== Canis lupus Protein phosphatase 2 scaffold subunit Abeta (PPP2R1B) [A0A5F4BUR1] ==

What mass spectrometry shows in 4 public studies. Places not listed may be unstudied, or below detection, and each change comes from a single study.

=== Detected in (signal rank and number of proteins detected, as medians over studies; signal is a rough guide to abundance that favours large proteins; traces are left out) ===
- SI-6 cells (Canis lupus familiaris with Influenza A virus) [rank 540 of 1300 (1 study)]
- MDCK cells (Canis lupus familiaris with Influenza A virus) [rank 570 of 1300 (1 study)]
- endothelial colony-forming cells [rank 1500 of 7200 (1 study)]

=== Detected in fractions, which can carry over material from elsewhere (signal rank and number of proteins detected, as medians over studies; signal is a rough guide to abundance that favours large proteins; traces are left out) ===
- jejunum, mucus [rank 840 of 3500 (1 study)]
- duodenum, mucus [rank 850 of 3300 (1 study)]
- proximal colon, mucus [rank 830 of 3200 (1 study)]
- ileum, mucus [rank 910 of 3100 (1 study)]
- distal colon, mucus [rank 1000 of 3600 (1 study)]

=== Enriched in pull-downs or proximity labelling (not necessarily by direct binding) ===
- Pals1-APEX2-EGFP with H2O2 (0 min) vs no-peroxide control [streptavidin pull-downs of APEX2 proximity-labelled proteins from MDCK-II cells]: 4.9x (n=3)